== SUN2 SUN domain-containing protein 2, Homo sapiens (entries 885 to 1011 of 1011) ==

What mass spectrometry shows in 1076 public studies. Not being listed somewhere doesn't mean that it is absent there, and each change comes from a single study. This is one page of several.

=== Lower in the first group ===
  doxycycline-induced CDS2 knockout vs DMSO vehicle [human OMM2.5 uveal melanoma cells expressing Cas9 with a doxycycline-inducible CDS2 sgRNA]: 3.2× (n=3)
  JWJ-01-306 (5 days) vs DMSO [human pancreatic ductal adenocarcinoma cells]: 1.5× (n=3)
  500 nM brequinar (7 days) vs DMSO [human PaTu-8902 pancreatic cancer cells]: 1.4× (n=3)
  5 uM brequinar (7 days) vs DMSO [human PaTu-8902 pancreatic cancer cells]: 3× (n=3)
  PC3 prostate cancer cells vs benign RWPE-1 cells, both in MEM [human PC3 prostate cancer cells vs human RWPE-1 benign prostate epithelial cells]: 2.2× (n=3)
  β-boswellic acid (50 µM, 48 h) vs untreated [human PC-3 prostate cancer cells]: 1.7× (n=3)
  signet ring carcinoma cells vs non-cancerous epithelial cells [laser-microdissected cells from formalin-fixed prostate tissue of a patient with signet ring cell carcinoma]: 2.1× (n=3)
  48 h after enzymatic dissociation vs undissociated monolayer [human induced pluripotent stem cell-derived retinal pigment epithelium monolayers]: 1.5× (n=3)
  palbociclib 6 days vs 2 days [human RPE1 cells arrested in G1 with palbociclib]: 1.4× (n=3)
  palbociclib alone (enlarged) vs palbociclib plus Torin1 for 6 days [human RPE1 cells arrested in G1 with palbociclib]: 2.7× (n=3)
  enlarged cells vs contact-inhibited cells, both in palbociclib for 6 days [human RPE1 cells arrested in G1 with palbociclib]: 2.5× (n=3)
  10 µM TBBPS vs DMSO (4 days) [in vitro differentiated human SGBS adipocytes]: 1.6× (n=4)
  10 µM TBBPS vs DMSO (8 days) [in vitro differentiated human SGBS adipocytes]: 1.7× (n=4)
  10 µM TCBPS vs DMSO (8 days) [in vitro differentiated human SGBS adipocytes]: 1.8× (n=4)
  differentiation for 10 days vs undifferentiated, wild type [human SH-SY5Y neuroblastoma cells]: 7.2× (n=3)
  10-fold excess cysteine vs complete medium (24 h) [human SKBR3 cells]: 2.5× (n=3)
  CDS2 knockout vs control sgRNA [human SK-MEL-2 melanoma cells]: 1.6× (n=4)
  MZ1-resistant vs parental [human SUM159 breast cancer cells]: 2.7× (n=4)
  chronic vs acute stimulation at day 6 [in vitro stimulated primary human T cells]: 5.4× (n=3)
  chronic vs acute stimulation at day 8 [in vitro stimulated primary human T cells]: 7.6× (n=3)
  MVA infection with cytosine arabinoside (12 h) vs mock-infected (12 h) [PMA-differentiated human THP-1 macrophages]: 1.3× (n=2)
  39 °C vs 37 °C in non-silencing control cells [human U-2 OS osteosarcoma cells]: 1.8× (n=4)
  etoposide-resistant WERI-ETOR vs parental WERI-RB1 [human WERI-RB1 retinoblastoma cells]: 2.6× (n=5)

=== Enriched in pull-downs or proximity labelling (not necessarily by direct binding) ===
  anti-PP4C vs IgG, control shRNA [immunoprecipitates from human 59M ovarian cancer cells]: quantified only in ctrl PP4C IP (n=3)
  TMEM192-HA Lyso-IP of wild type cells vs cells without HA tag [anti-HA Lyso-IP from human ARPE19 cells]: 2.9× (n=4)
  LNA phosphorothioate SSO pull-down vs beads alone [streptavidin bead pull-downs from lysates of differentiated human KM571 muscle cells]: quantified only in LNA SSO (n=3)
  2'MOE phosphorothioate SSO pull-down vs beads alone [streptavidin bead pull-downs from lysates of differentiated human KM571 muscle cells]: quantified only in 2'MOE SSO (n=3)
  tcDNA phosphorothioate SSO pull-down vs beads alone [streptavidin bead pull-downs from lysates of differentiated human KM571 muscle cells]: quantified only in tcDNA SSO (n=3)
  tcDNA TSB-C1 pull-down vs beads alone [streptavidin bead pull-downs from lysates of differentiated human KM571 muscle cells]: quantified only in tcDNA TSB-C1 (n=3)
  tcDNA TSB-T3 pull-down vs beads alone [streptavidin bead pull-downs from lysates of differentiated human KM571 muscle cells]: quantified only in tcDNA TSB-T3 (n=3)
  x-alk-IAA probe with UV vs without UV [neutravidin pull-downs of clicked probe-labeled proteins from human epithelial cancer cells]: quantified only in x-alk-IAA UV (n=4)
  anti-Protrudin immunoprecipitation vs no-antibody control [immunoprecipitates from DSP-crosslinked human HCT116 cells]: 2.2× (n=3)
  GFP-METTL9 pull-down vs GFP alone [GFP-Trap pull-downs from human HEK-293 T-REx Flp-In cells]: quantified only in GFP-METTL9 (n=3)
  wild-type iRhom2-3xHA pull-down vs GFP control [anti-HA immunoprecipitates from human HEK293 cells stably expressing GFP or HA-tagged mouse iRhom2]: quantified only in wild-type iRhom2 (n=3)
  KAT6A wild-type pull-down vs GFP alone [anti-FLAG pull-downs from human HEK293 cells stably expressing FLAG-HA-tagged proteins]: 3.7× (n=2)
  KAT6A WH1 KQ-AA mutant pull-down vs GFP alone [anti-FLAG pull-downs from human HEK293 cells stably expressing FLAG-HA-tagged proteins]: 3.8× (n=3)
  EMC1-myc (Bpa variants) pull-down vs empty vector control [anti-myc pull-downs from human HEK293T cells]: 3× (n=4)
  Flag-p62 pull-down vs empty vector pull-down [anti-Flag pull-downs from human HEK293T cells]: quantified only in Flag-p62 (n=3)
  APEX2-lamin A fusion vs free APEX2 [streptavidin pull-downs of biotinylated proteins from live human HEK293T cells expressing APEX2 constructs]: 19× (n=4)
  HBc-HA pull-down vs empty vector control pull-down [anti-HA pull-downs from human HepG2-NTCP cells transfected with empty vector or HA-tagged hepatitis B virus core protein]: 2.7× (n=3)
  EV RNA-tagged pull-down vs control, 3 h co-incubation [RNA-binding protein pull-downs from human Jurkat T cells co-incubated with EVs from RBE cells]: 4× (n=3)
  EVI1 IP vs IgG IP, in 4x PLDLS cells [anti-EVI1 immunoprecipitates from nuclear lysates of human MUTZ3 cells vs IgG control immunoprecipitates from nuclear lysates of human MUTZ3 cells]: quantified only in EVI1 IP PLDLS (n=3)
  Menin-GFP pull-down vs control agarose beads, VTP-50469 treated cells [nuclear extract pull-downs from human MV4-11 cells expressing doxycycline-induced Menin-GFP]: quantified only in VTP Menin-GFP (n=3)
  probe 2 vs Navtemadlin alone without probe [streptavidin-enriched proteins from human SJSA-1 cells photo-crosslinked with clickable probes]: quantified only in Probe 2 (n=4)
  OB-b3 probe (1 µM) vs null probe (20 µM) [biotin-azide Neutravidin pull-downs of photo-crosslinked probe-labelled proteins from human SJSA-1 cells]: 2.1× (n=4)
  PP-2 probe (5 µM) vs null probe (20 µM) [biotin-azide Neutravidin pull-downs of photo-crosslinked probe-labelled proteins from human SJSA-1 cells]: 2.4× (n=4)
  OB-b3 probe vs parent compound OB-b alone [streptavidin-type (NeutrAvidin) enrichment of probe-labelled proteins from human SJSA-1 cells]: quantified only in probe (n=4)
  probe PP-2 vs parent compound without probe [biotin-neutravidin enrichments of photo-crosslinked, clicked proteins from human SJSA-1 osteosarcoma cells]: quantified only in probe (n=4)
  SORL1 pull-down vs IgG control [immunoprecipitates from human THP-1 monocytic cell lysates]: 600× (n=2)
  CDK11 pull-down vs rabbit IgG, DMSO-treated cells [pull-downs from nuclear and chromatin lysates of human THP-1 cells]: 3.3× (n=3)
  TRF2 ChIP vs IgG ChIP [anti-telomere-factor ChIP pull-downs of crosslinked chromatin from human U2OS cells]: 2.2× (n=4)
  TRF2 ChIP vs IgG ChIP [anti-TRF2 ChIP from crosslinked human U2OS cells vs anti-IgG ChIP from crosslinked human U2OS cells]: 2.2× (n=4)
  MCL1 pull-down vs control IgG, in HUWE1 siRNA cells [immunoprecipitates from human U2OS cells]: quantified only in MCL1 IP, HUWE1 knockdown (n=3)
  Cav-1 pull-down vs IgG isotype control pull-down [anti-Cav-1 pull-downs from human XG-21 myeloma cells vs anti-IgG isotype control pull-downs from human XG-21 myeloma cells]: quantified only in Cav-1 IP (n=5)

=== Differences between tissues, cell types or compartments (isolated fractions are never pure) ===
  embryonal carcinoma cells vs foreskin fibroblasts [Homo sapiens]: 31× lower (n=3)
  primary adipocytes vs stromal vascular fraction [Homo sapiens]: 4× lower (n=7)
  immune-enriched vs tumor-enriched cellular neighborhood [archival FFPE triple-negative breast cancer tissue, laser-microdissected cellular neighborhoods]: 1.8× higher (n=4)
  cancer-associated fibroblasts vs cancer cell lines [Homo sapiens]: 3.3× higher (n=3)
  nucleus vs cytosol, resting cells [Homo sapiens CD4+ T cells]: 5× higher (n=3)
  membrane/organelle fraction vs cytosol, resting cells [Homo sapiens CD4+ T cells]: 3.2× higher (n=3)
  CD8+ T cells vs B cells [Homo sapiens]: 2.1× higher (n=4)
  isolated cerebral vessels vs bulk cortical tissue [cortical brain tissue of healthy adult humans]: 4.8× higher (n=4)
  FOXJ1-positive vs FOXJ1-negative epithelium [laser-microdissected epithelial cells from human fallopian tube lesions and high-grade serous carcinoma]: 2.5× lower (n=25)
  fibroblasts vs embryonic stem cells [Homo sapiens]: 6× higher (n=3)
  fibroblasts vs iPSCs [Homo sapiens]: 3.9× higher (n=3)
  foreskin fibroblasts vs H9 embryonic stem cells [Homo sapiens]: 2.5× higher (n=3)
  foreskin fibroblasts vs HS980 embryonic stem cells [Homo sapiens]: 2.3× higher (n=3)
  nuclear vs cytoplasmic fraction, mock-infected [Homo sapiens foreskin fibroblasts]: 13× higher (n=3)
  nuclear fraction vs cytoplasmic fraction [Homo sapiens HEK293F cells]: quantified only in nucleus input (n=4)
  microsomes vs cell lysate [human HEK293T cells expressing cleavable epitope-tagged REEP5]: 3.2× higher (n=3)
  HepG2 cells vs PH5CH hepatocytes [Homo sapiens]: 2.3× higher (n=3)
  HUVECs vs iPSCs [Homo sapiens]: 8.9× higher (n=3)
  hiPS cells vs HEK293 cells, both carrying inducible KRAB-dCas9 [Homo sapiens]: 7.4× lower (n=3)
  CD44-negative GLAST-negative oligodendrocyte-like cells vs CD44-positive GLAST-positive astrocyte-like cells [sorted cells of the IDH1-mutant astrocytoma-derived line LGG275 after growth factor withdrawal]: 1.7× higher (n=3)
  MoVes vs small EVs [extracellular vesicles from human MDA-MB-231 breast cancer cells]: 21× higher (n=3)
  monocytes vs CD8+ T cells [Homo sapiens]: 2× lower (n=4)
  nucleus vs cytosol [human neural stem cells]: 12× higher (n=4)
  hSYN1::dTomato+ neurons vs SOX2::EGFP+ progenitors at day 40 [Homo sapiens]: 1.4× higher (n=3)
  visceral vs subcutaneous adipose tissue [Homo sapiens]: 1.7× lower (n=32)
  whole adipose tissue vs stromal vascular fraction [Homo sapiens]: 2.9× lower (n=7)

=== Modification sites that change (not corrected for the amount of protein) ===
  S110 phosphorylation (Q9UH99): USP7 inhibitor (4 h) vs untreated [human retinal pigment epithelial cells]: 1.3× lower (n=2)
  S110 phosphorylation (Q9UH99): okadaic acid vs untreated [human retinal pigment epithelial cells]: 1.5× lower (n=3)
  S110 and/or S116 phosphorylation (Q9UH99): DYRK1A(WT)-SFB overexpression vs parental [human RPE-1 retinal pigment epithelial cells]: 1.7× lower (n=4)
  S110 and/or S116 phosphorylation (Q9UH99): kinase-dead DYRK1A(K188R)-SFB vs wild-type DYRK1A-SFB overexpression [human RPE-1 retinal pigment epithelial cells]: 1.4× higher (n=4)
  S112 and/or S113 phosphorylation (Q9UH99): USP7 inhibitor (4 h) vs untreated [human retinal pigment epithelial cells]: 1.6× lower (n=2)
  S12 phosphorylation (Q9UH99): 30 min anti-IgM stimulation vs unstimulated, both with DMSO solvent [human BL-2 Burkitt lymphoma cells]: 1.6× higher (n=2)
  S12 phosphorylation (Q9UH99): 10% serum (10 min) vs untreated [human DLD-1 cells]: 4.2× higher (n=4)
  S12 phosphorylation (Q9UH99): 10% serum (10 min) vs untreated [human HaCaT cells]: 4.3× higher (n=4)
  S12 phosphorylation (Q9UH99): monkeypox virus infection (24 h) vs mock [human foreskin fibroblast HFF-1 cells]: 1.9× higher (n=5)
  S12 phosphorylation (Q9UH99): cardiac progenitor cell EVs (30 min) vs PBS [human HMEC-1 microvascular endothelial cells]: 1.9× higher (n=3)
  S12 phosphorylation (Q9UH99): calcium ionophore-derived EVs (30 min) vs PBS [human HMEC-1 microvascular endothelial cells]: 2× higher (n=3)
  S12 phosphorylation (Q9UH99): activation for 15 min vs unstimulated [human Jurkat T cells]: 2.7× higher (n=3)
  S12 phosphorylation (Q9UH99): activation for 6 h vs unstimulated [human Jurkat T cells]: 2.9× higher (n=3)
  S12 phosphorylation (Q9UH99): activation for 18 h vs unstimulated [human Jurkat T cells]: 1.9× higher (n=3)
  S12 phosphorylation (Q9UH99): cisplatin for 24 h vs untreated, V5 control cells [human OVCAR5 ovarian cancer cells]: 2× higher (n=4)
  S12 phosphorylation (Q9UH99): cisplatin for 24 h vs untreated, V5-CT45 cells [human OVCAR5 ovarian cancer cells]: 1.8× higher (n=4)
  S12 phosphorylation (Q9UH99): vvDD-IL2 vaccinia virus infection vs mock [human PANC-1 pancreatic carcinoma cells]: 1.3× higher (n=4)
  S12 phosphorylation (Q9UH99): okadaic acid vs untreated [human retinal pigment epithelial cells]: 1.5× higher (n=3)
  S12 phosphorylation (Q9UH99): 2 µM rosiglitazone vs solvent control [differentiated human SGBS adipocytes at day 12]: quantified only in solvent (n=4)
  S12 phosphorylation (Q9UH99): hypoxia and glucose deprivation vs normoxia and glucose-replete [human T24 bladder cancer cells]: 3.3× lower (n=3)
  S12 phosphorylation (Q9UH99): lipid-tethered Siglec-9 glycopolypeptide vs vehicle, both with LPS for 5 min [CMAS knockout THP-1 macrophages stimulated with LPS]: 1.5× higher (n=3)
  S136 phosphorylation (Q9UH99): overnight delay vs direct processing, both snap-frozen [mononuclear cells from acute myeloid leukemia patient blood, snap-frozen]: quantified only in overnight, snap-frozen (n=2)
  S144 phosphorylation (Q9UH99): vvDD-IL2 vaccinia virus infection vs mock [human PANC-1 pancreatic carcinoma cells]: 1.4× higher (n=4)
  S19 phosphorylation (Q9UH99): doxycycline-induced KRAS G12D vs vehicle [human iPSC-derived alveolar epithelial type 2 cells carrying doxycycline-inducible KRAS G12D]: 1.4× higher (n=4)
  S30 phosphorylation (Q9UH99): overnight delay vs direct processing, both snap-frozen [mononuclear cells from acute myeloid leukemia patient blood, snap-frozen]: quantified only in overnight, snap-frozen (n=2)
  S38 phosphorylation (Q9UH99): 30 min anti-IgM stimulation vs unstimulated, both with DMSO solvent [human BL-2 Burkitt lymphoma cells]: 3.7× lower (n=2)
  S38 phosphorylation (Q9UH99): 10% serum (10 min) vs untreated [human cardiac myocytes (HCM) in culture]: 1.6× lower (n=4)
  S38 phosphorylation (Q9UH99): 10% serum (10 min) vs untreated [human DLD-1 cells]: 1.5× lower (n=4)
  S38 phosphorylation (Q9UH99): MRTX1257 (24 h) vs DMSO [human NCI-H358 lung cancer cells]: 1.5× higher (n=4)
  S38 phosphorylation (Q9UH99): calcium ionophore-derived EVs (30 min) vs PBS [human HMEC-1 microvascular endothelial cells]: 1.5× lower (n=3)
  S38 phosphorylation (Q9UH99): GLP-1 (100 nM) vs buffer with 10 mM glucose [human pancreatic islets from an organ donor]: 7.8× higher (n=4)
  S38 phosphorylation (Q9UH99): DYRK1A(WT)-SFB overexpression vs parental [human RPE-1 retinal pigment epithelial cells]: 1.7× lower (n=4)
  S38 phosphorylation (Q9UH99): 2 µM rosiglitazone vs solvent control [differentiated human SGBS adipocytes at day 12]: quantified only in solvent (n=4)
  S38 phosphorylation (Q9UH99): soluble Siglec-9 glycopolypeptide vs vehicle, both with LPS for 5 min [CMAS knockout THP-1 macrophages stimulated with LPS]: 1.5× lower (n=3)
  S38 phosphorylation (Q9UH99): lipid-tethered Siglec-9 glycopolypeptide vs vehicle, both with LPS for 5 min [CMAS knockout THP-1 macrophages stimulated with LPS]: 2.3× lower (n=3)
  S54 phosphorylation (Q9UH99): 10% serum (10 min) vs untreated [human HaCaT cells]: 1.7× lower (n=4)
  S54 phosphorylation (Q9UH99): GLP-1 (100 nM) vs buffer with 10 mM glucose [human pancreatic islets from an organ donor]: 1.8× lower (n=4)
  S54 phosphorylation (Q9UH99): 2 µM rosiglitazone vs solvent control [differentiated human SGBS adipocytes at day 12]: 4.7× lower (n=4)
  S54 phosphorylation (Q9UH99): differentiated adipocytes (solvent) vs preadipocytes [differentiated human SGBS adipocytes at day 12 vs human SGBS preadipocytes]: 2.1× higher (n=4)
  T107 phosphorylation (Q9UH99): monkeypox virus infection (24 h) vs mock [human foreskin fibroblast HFF-1 cells]: 1.9× lower (n=5)
  T107 phosphorylation (Q9UH99): vvDD-IL2 vaccinia virus infection vs mock [human PANC-1 pancreatic carcinoma cells]: 1.5× lower (n=4)
  T107 phosphorylation (Q9UH99): USP7 inhibitor (4 h) vs untreated [human retinal pigment epithelial cells]: 1.3× lower (n=2)
  T107 phosphorylation (Q9UH99): okadaic acid vs untreated [human retinal pigment epithelial cells]: 1.6× lower (n=3)
  T107 phosphorylation (Q9UH99): 4 days vs 0 min of differentiation [human pluripotent stem cells differentiating into cerebral organoids]: 2.5× higher (n=4)
  T107 phosphorylation (Q9UH99): 8 days vs 0 min of differentiation [human pluripotent stem cells differentiating into cerebral organoids]: 3.4× higher (n=4)
  T107 and/or S112 and/or S113 phosphorylation (Q9UH99): activation for 15 min vs unstimulated [human Jurkat T cells]: 1.6× higher (n=3)
  T107 and/or S112 and/or S113 phosphorylation (Q9UH99): activation for 6 h vs unstimulated [human Jurkat T cells]: 2.3× higher (n=3)